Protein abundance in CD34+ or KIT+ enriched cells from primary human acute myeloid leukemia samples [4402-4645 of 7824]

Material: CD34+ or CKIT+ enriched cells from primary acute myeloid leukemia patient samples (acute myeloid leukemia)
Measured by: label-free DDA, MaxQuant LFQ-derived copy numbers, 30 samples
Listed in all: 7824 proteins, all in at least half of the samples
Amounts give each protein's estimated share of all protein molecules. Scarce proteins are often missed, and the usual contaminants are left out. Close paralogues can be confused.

4402. CCM2 Cerebral cavernous malformations 2 protein  0.7 ppm
4403. MAP2K7 Dual specificity mitogen-activated protein kinase kinase 7  0.7 ppm
4404. UBAC2 Ubiquitin-associated domain-containing protein 2  0.7 ppm
4405. PYCR1 Pyrroline-5-carboxylate reductase 1, mitochondrial  0.7 ppm
4406. SLC27A1 Long-chain fatty acid transport protein 1  0.7 ppm
4407. PTPRA Receptor-type tyrosine-protein phosphatase alpha  0.7 ppm
4408. WDR4 tRNA (guanine-N(7)-)-methyltransferase non-catalytic subunit WDR4  0.7 ppm
4409. YIPF1 Protein YIPF1  0.7 ppm
4410. UBE2T Ubiquitin-conjugating enzyme E2 T  0.7 ppm
4411. PRKCQ Protein kinase C theta type  0.7 ppm
4412. ABT1 Activator of basal transcription 1  0.7 ppm
4413. EIF4E2 Eukaryotic translation initiation factor 4E type 2  0.7 ppm
4414. TRMT5 tRNA (guanine(37)-N(1))-methyltransferase  0.69 ppm
4415. ERCC1 DNA excision repair protein ERCC-1  0.69 ppm
4416. CYP51A1 Lanosterol 14-alpha demethylase  0.69 ppm
4417. TAMM41 Phosphatidate cytidylyltransferase, mitochondrial  0.69 ppm
4418. STK38L Serine/threonine-protein kinase 38-like  0.69 ppm
4419. PTPN9 Tyrosine-protein phosphatase non-receptor type 9  0.69 ppm
4420. SYNRG Synergin gamma  0.69 ppm
4421. PPP1R12C Protein phosphatase 1 regulatory subunit 12C  0.69 ppm
4422. TBCEL Tubulin-specific chaperone cofactor E-like protein  0.69 ppm
4423. RPP14 Ribonuclease P protein subunit p14  0.69 ppm
4424. RGS18 Regulator of G-protein signaling 18  0.69 ppm
4425. EARS2 Nondiscriminating glutamyl-tRNA synthetase EARS2, mitochondrial  0.69 ppm
4426. PHF23 PHD finger protein 23  0.69 ppm
4427. UNC93B1 Protein unc-93 homolog B1  0.69 ppm
4428. SAMD9 Sterile alpha motif domain-containing protein 9  0.69 ppm
4429. TRAPPC12 Trafficking protein particle complex subunit 12  0.69 ppm
4430. POLR2M DNA-directed RNA polymerase II subunit GRINL1A  0.69 ppm
4431. HAX1 HCLS1-associated protein X-1  0.69 ppm
4432. ARFIP2 Arfaptin-2  0.69 ppm
4433. HIGD2A HIG1 domain family member 2A, mitochondrial  0.69 ppm
4434. USP3 Ubiquitin carboxyl-terminal hydrolase 3  0.69 ppm
4435. TRAPPC8 Trafficking protein particle complex subunit 8  0.69 ppm
4436. IPO8 Importin-8  0.69 ppm
4437. TRNAU1AP tRNA selenocysteine 1-associated protein 1  0.69 ppm
4438. RIOK2 Serine/threonine-protein kinase RIO2  0.69 ppm
4439. ATRX Transcriptional regulator ATRX  0.68 ppm
4440. THUMPD3 tRNA (guanine(6)-N(2))-methyltransferase THUMP3  0.68 ppm
4441. TGFBRAP1 Transforming growth factor-beta receptor-associated protein 1  0.68 ppm
4442. ASRGL1 Isoaspartyl peptidase/L-asparaginase  0.68 ppm
4443. MED24 Mediator of RNA polymerase II transcription subunit 24  0.68 ppm
4444. SH3BGRL2 SH3 domain-binding glutamic acid-rich-like protein 2  0.68 ppm
4445. TARBP2 RISC-loading complex subunit TARBP2  0.68 ppm
4446. TAX1BP3 Tax1-binding protein 3  0.68 ppm
4447. COG8 Conserved oligomeric Golgi complex subunit 8  0.68 ppm
4448. RBM19 Probable RNA-binding protein 19  0.68 ppm
4449. HSPA13 Heat shock 70 kDa protein 13  0.68 ppm
4450. PRUNE1 Exopolyphosphatase PRUNE1  0.68 ppm
4451. VMA22 Vacuolar ATPase assembly protein VMA22  0.68 ppm
4452. TMEM223 Transmembrane protein 223  0.68 ppm
4453. NFIA Nuclear factor 1 A-type  0.68 ppm
4454. A2M Alpha-2-macroglobulin  0.68 ppm
4455. ABR Active breakpoint cluster region-related protein  0.68 ppm
4456. VWA8 von Willebrand factor A domain-containing protein 8  0.67 ppm
4457. RPTOR Regulatory-associated protein of mTOR  0.67 ppm
4458. JTB Protein JTB  0.67 ppm
4459. XRN1 5'-3' exoribonuclease 1  0.67 ppm
4460. CD58 Lymphocyte function-associated antigen 3  0.67 ppm
4461. FKBP7 Peptidyl-prolyl cis-trans isomerase FKBP7  0.67 ppm
4462. SETD1A Histone-lysine N-methyltransferase SETD1A  0.67 ppm
4463. MED8 Mediator of RNA polymerase II transcription subunit 8  0.67 ppm
4464. TMEM70 Transmembrane protein 70, mitochondrial  0.67 ppm
4465. GOLM2 Protein GOLM2  0.67 ppm
4466. S100B Protein S100-B  0.67 ppm
4467. RPF1 Ribosome production factor 1  0.67 ppm
4468. MT-ND5 NADH-ubiquinone oxidoreductase chain 5  0.67 ppm
4469. DCP1A mRNA-decapping enzyme 1A  0.67 ppm
4470. FAM210A Protein FAM210A  0.67 ppm
4471. TCF25 Ribosome quality control complex subunit TCF25  0.67 ppm
4472. RAP2C Ras-related protein Rap-2c  0.67 ppm
4473. LRWD1 Leucine-rich repeat and WD repeat-containing protein 1  0.67 ppm
4474. PEX3 Peroxisomal biogenesis factor 3  0.66 ppm
4475. GTPBP6 Putative GTP-binding protein 6  0.66 ppm
4476. APOBEC3B DNA dC->dU-editing enzyme APOBEC-3B  0.66 ppm
4477. AAR2 Protein AAR2 homolog  0.66 ppm
4478. CD55 Complement decay-accelerating factor  0.66 ppm
4479. NDC1 Nucleoporin NDC1  0.66 ppm
4480. ERC1 ELKS/Rab6-interacting/CAST family member 1  0.66 ppm
4481. TSEN15 tRNA-splicing endonuclease subunit Sen15  0.66 ppm
4482. FBXL20 F-box/LRR-repeat protein 20  0.66 ppm
4483. ENDOG Endonuclease G, mitochondrial  0.66 ppm
4484. MARK3 MAP/microtubule affinity-regulating kinase 3  0.66 ppm
4485. EXD2 Exonuclease 3'-5' domain-containing protein 2  0.66 ppm
4486. TOR2A Torsin-2A  0.66 ppm
4487. KATNA1 Katanin p60 ATPase-containing subunit A1  0.66 ppm
4488. IGKV3D-20 Immunoglobulin kappa variable 3D-20  0.66 ppm
4489. DSCC1 Sister chromatid cohesion protein DCC1  0.65 ppm
4490. AP4S1 AP-4 complex subunit sigma-1  0.65 ppm
4491. DCP1B mRNA-decapping enzyme 1B  0.65 ppm
4492. ALG6 Dolichyl pyrophosphate Man9GlcNAc2 alpha-1,3-glucosyltransferase  0.65 ppm
4493. EIF4E3 Eukaryotic translation initiation factor 4E type 3  0.65 ppm
4494. ELL RNA polymerase II elongation factor ELL  0.65 ppm
4495. DHTKD1 2-oxoadipate dehydrogenase complex component E1  0.65 ppm
4496. POU2F1 POU domain, class 2, transcription factor 1  0.65 ppm
4497. DIS3L2 DIS3-like exonuclease 2  0.65 ppm
4498. EHMT1 Histone-lysine N-methyltransferase EHMT1  0.65 ppm
4499. TRIM38 E3 ubiquitin-protein ligase TRIM38  0.65 ppm
4500. ABRAXAS1 BRCA1-A complex subunit Abraxas 1  0.65 ppm
4501. MYLK3 Myosin light chain kinase 3  0.65 ppm
4502. MRPS18C Small ribosomal subunit protein bS18m  0.65 ppm
4503. RCE1 CAAX prenyl protease 2  0.65 ppm
4504. ANKHD1 Ankyrin repeat and KH domain-containing protein 1  0.65 ppm
4505. SLC30A9 Proton-coupled zinc antiporter SLC30A9, mitochondrial  0.65 ppm
4506. SP3 Transcription factor Sp3  0.65 ppm
4507. ANKRD28 Serine/threonine-protein phosphatase 6 regulatory ankyrin repeat subunit A  0.64 ppm
4508. OTUD4 OTU domain-containing protein 4  0.64 ppm
4509. ESF1 ESF1 homolog  0.64 ppm
4510. ALG8 Dolichyl pyrophosphate Glc1Man9GlcNAc2 alpha-1,3-glucosyltransferase  0.64 ppm
4511. C1orf50 Uncharacterized protein C1orf50  0.64 ppm
4512. SNX20 Sorting nexin-20  0.64 ppm
4513. ANAPC1 Anaphase-promoting complex subunit 1  0.64 ppm
4514. MPHOSPH8 M-phase phosphoprotein 8  0.64 ppm
4515. TAF4 Transcription initiation factor TFIID subunit 4  0.64 ppm
4516. NFATC2 Nuclear factor of activated T-cells, cytoplasmic 2  0.64 ppm
4517. PARP10 Protein mono-ADP-ribosyltransferase PARP10  0.64 ppm
4518. KCMF1 E3 ubiquitin-protein ligase KCMF1  0.64 ppm
4519. SHPK Sedoheptulokinase  0.64 ppm
4520. CCDC88A Girdin  0.64 ppm
4521. ZNF609 Zinc finger protein 609  0.64 ppm
4522. ELP2 Elongator complex protein 2  0.64 ppm
4523. ELP6 Elongator complex protein 6  0.64 ppm
4524. ZZEF1 Zinc finger ZZ-type and EF-hand domain-containing protein 1  0.64 ppm
4525. CAPN3 Calpain-3  0.64 ppm
4526. TBP TATA-box-binding protein  0.64 ppm
4527. CAMK2D Calcium/calmodulin-dependent protein kinase type II subunit delta  0.64 ppm
4528. PSEN1 Presenilin-1  0.64 ppm
4529. EPN3 Epsin-3  0.63 ppm
4530. DUSP22 Dual specificity protein phosphatase 22  0.63 ppm
4531. CDKAL1 Threonylcarbamoyladenosine tRNA methylthiotransferase  0.63 ppm
4532. NFIX Nuclear factor 1 X-type  0.63 ppm
4533. BPNT2 Golgi-resident adenosine 3',5'-bisphosphate 3'-phosphatase  0.63 ppm
4534. MAN1A2 Mannosyl-oligosaccharide 1,2-alpha-mannosidase IB  0.63 ppm
4535. MDN1 Midasin  0.63 ppm
4536. TTC27 Tetratricopeptide repeat protein 27  0.63 ppm
4537. GIMAP4 GTPase IMAP family member 4  0.63 ppm
4538. SBNO1 Protein strawberry notch homolog 1  0.63 ppm
4539. WNK1 Serine/threonine-protein kinase WNK1  0.63 ppm
4540. UVRAG UV radiation resistance-associated gene protein  0.63 ppm
4541. BUD23 18S rRNA (guanine-N(7))-methyltransferase  0.63 ppm
4542. RANGRF Ran guanine nucleotide release factor  0.63 ppm
4543. PHF14 PHD finger protein 14  0.63 ppm
4544. ATAD2B ATPase family AAA domain-containing protein 2B  0.63 ppm
4545. GMEB1 Glucocorticoid modulatory element-binding protein 1  0.63 ppm
4546. HLA-DMB HLA class II histocompatibility antigen, DM beta chain  0.63 ppm
4547. NHLRC3 NHL repeat-containing protein 3  0.63 ppm
4548. WDSUB1 WD repeat, SAM and U-box domain-containing protein 1  0.63 ppm
4549. ODF2 Outer dense fiber protein 2  0.63 ppm
4550. TRIM56 E3 ubiquitin-protein ligase TRIM56  0.63 ppm
4551. YIPF3 Protein YIPF3  0.63 ppm
4552. PPBP Platelet basic protein  0.62 ppm
4553. DHCR7 7-dehydrocholesterol reductase  0.62 ppm
4554. LMF2 Lipase maturation factor 2  0.62 ppm
4555. AOAH Acyloxyacyl hydrolase  0.62 ppm
4556. AKT1S1 Proline-rich AKT1 substrate 1  0.62 ppm
4557. CMC1 COX assembly mitochondrial protein homolog  0.62 ppm
4558. DGAT1 Diacylglycerol O-acyltransferase 1  0.62 ppm
4559. AKAP13 A-kinase anchor protein 13  0.62 ppm
4560. H2AC20/H2AC18 Histone H2A type 2-C  0.62 ppm
4561. ARFRP1 ADP-ribosylation factor-related protein 1  0.62 ppm
4562. ZEB2 Zinc finger E-box-binding homeobox 2  0.62 ppm
4563. MLLT1 Protein ENL  0.62 ppm
4564. ATM Serine-protein kinase ATM  0.62 ppm
4565. DUS1L tRNA-dihydrouridine(16/17) synthase [NAD(P)(+)]-like  0.62 ppm
4566. HUS1 Checkpoint protein HUS1  0.62 ppm
4567. GPR89A/GPR89B Golgi pH regulator A  0.62 ppm
4568. RPUSD3 Mitochondrial mRNA pseudouridine synthase RPUSD3  0.62 ppm
4569. RBM15B Putative RNA-binding protein 15B  0.62 ppm
4570. MAP4K1 Mitogen-activated protein kinase kinase kinase kinase 1  0.62 ppm
4571. GOSR1 Golgi SNAP receptor complex member 1  0.62 ppm
4572. RRAS Ras-related protein R-Ras  0.62 ppm
4573. COG3 Conserved oligomeric Golgi complex subunit 3  0.62 ppm
4574. RABGAP1 Rab GTPase-activating protein 1  0.62 ppm
4575. STEAP3 Metalloreductase STEAP3  0.61 ppm
4576. DENND3 DENN domain-containing protein 3  0.61 ppm
4577. PARP14 Protein mono-ADP-ribosyltransferase PARP14  0.61 ppm
4578. DCAF1 DDB1- and CUL4-associated factor 1  0.61 ppm
4579. INTS5 Integrator complex subunit 5  0.61 ppm
4580. LBH Protein LBH  0.61 ppm
4581. NRBF2 Nuclear receptor-binding factor 2  0.61 ppm
4582. SCAF8 SR-related and CTD-associated factor 8  0.61 ppm
4583. OXNAD1 Oxidoreductase NAD-binding domain-containing protein 1  0.61 ppm
4584. SMYD5 Protein-lysine N-trimethyltransferase SMYD5  0.61 ppm
4585. AFG2A ATPase family gene 2 protein homolog A  0.61 ppm
4586. SMAP1 Stromal membrane-associated protein 1  0.61 ppm
4587. BAD Bcl2-associated agonist of cell death  0.61 ppm
4588. RRM2B Ribonucleoside-diphosphate reductase subunit M2 B  0.61 ppm
4589. HSDL1 Inactive hydroxysteroid dehydrogenase-like protein 1  0.61 ppm
4590. HSP90AB4P Putative heat shock protein HSP 90-beta 4  0.61 ppm
4591. ZFAND6 AN1-type zinc finger protein 6  0.61 ppm
4592. MTMR6 Phosphatidylinositol-3,5-bisphosphate 3-phosphatase MTMR6  0.6 ppm
4593. INO80E INO80 complex subunit E  0.6 ppm
4594. ATP2C1 Calcium-transporting ATPase type 2C member 1  0.6 ppm
4595. RABEPK Rab9 effector protein with kelch motifs  0.6 ppm
4596. POLR3H DNA-directed RNA polymerase III subunit RPC8  0.6 ppm
4597. ANTXR2 Anthrax toxin receptor 2  0.6 ppm
4598. EXOG Nuclease EXOG, mitochondrial  0.6 ppm
4599. GET1 Guided entry of tail-anchored proteins factor 1  0.6 ppm
4600. SPR Sepiapterin reductase  0.6 ppm
4601. METTL9 Protein-L-histidine N-pros-methyltransferase  0.6 ppm
4602. MOV10 Helicase MOV-10  0.6 ppm
4603. ANAPC13 Anaphase-promoting complex subunit 13  0.6 ppm
4604. FAM241A Uncharacterized protein FAM241A  0.6 ppm
4605. UBE2E2 Ubiquitin-conjugating enzyme E2 E2  0.6 ppm
4606. ZMYM4 Zinc finger MYM-type protein 4  0.6 ppm
4607. ODR4 Protein odr-4 homolog  0.6 ppm
4608. CD151 CD151 antigen  0.6 ppm
4609. CDK8 Cyclin-dependent kinase 8  0.59 ppm
4610. ANAPC2 Anaphase-promoting complex subunit 2  0.59 ppm
4611. TRPT1 tRNA 2'-phosphotransferase 1  0.59 ppm
4612. ACBD6 Acyl-CoA-binding domain-containing protein 6  0.59 ppm
4613. AKT2 RAC-beta serine/threonine-protein kinase  0.59 ppm
4614. TLR2 Toll-like receptor 2  0.59 ppm
4615. SETMAR Histone-lysine N-methyltransferase SETMAR  0.59 ppm
4616. PRKRIP1 PRKR-interacting protein 1  0.59 ppm
4617. ARID2 AT-rich interactive domain-containing protein 2  0.59 ppm
4618. RABAC1 Prenylated Rab acceptor protein 1  0.59 ppm
4619. MEN1 Menin  0.59 ppm
4620. TCEAL1 Transcription elongation factor A protein-like 1  0.59 ppm
4621. GDE1 Glycerophosphodiester phosphodiesterase 1  0.59 ppm
4622. RNF220 E3 ubiquitin-protein ligase RNF220  0.59 ppm
4623. CLASP1 CLIP-associating protein 1  0.59 ppm
4624. ERCC3 General transcription and DNA repair factor IIH helicase/translocase subunit XPB  0.59 ppm
4625. VPS52 Vacuolar protein sorting-associated protein 52 homolog  0.59 ppm
4626. TFB2M Dimethyladenosine transferase 2, mitochondrial  0.59 ppm
4627. GPAT3 Glycerol-3-phosphate acyltransferase 3  0.59 ppm
4628. NOL12 Nucleolar protein 12  0.59 ppm
4629. MOCS3 Adenylyltransferase and sulfurtransferase MOCS3  0.59 ppm
4630. DIP2B Disco-interacting protein 2 homolog B  0.59 ppm
4631. TBPL1 TATA box-binding protein-like 1  0.59 ppm
4632. CCDC88B Coiled-coil domain-containing protein 88B  0.59 ppm
4633. MTIF3 Translation initiation factor IF-3, mitochondrial  0.59 ppm
4634. PPP1R3D Protein phosphatase 1 regulatory subunit 3D  0.59 ppm
4635. CD81 CD81 antigen  0.59 ppm
4636. SELENOS Selenoprotein S  0.58 ppm
4637. SVIP Small VCP/p97-interacting protein  0.58 ppm
4638. TBCK TBC domain-containing protein kinase-like protein  0.58 ppm
4639. PPP6R2 Serine/threonine-protein phosphatase 6 regulatory subunit 2  0.58 ppm
4640. PCF11 Pre-mRNA cleavage complex 2 protein Pcf11  0.58 ppm
4641. H2BC20P/H2BC19P Putative histone H2B type 2-C  0.58 ppm
4642. COG1 Conserved oligomeric Golgi complex subunit 1  0.58 ppm
4643. MED1 Mediator of RNA polymerase II transcription subunit 1  0.58 ppm
4644. REXO4 RNA exonuclease 4  0.58 ppm
4645. GATB Glutamyl-tRNA(Gln) amidotransferase subunit B, mitochondrial  0.58 ppm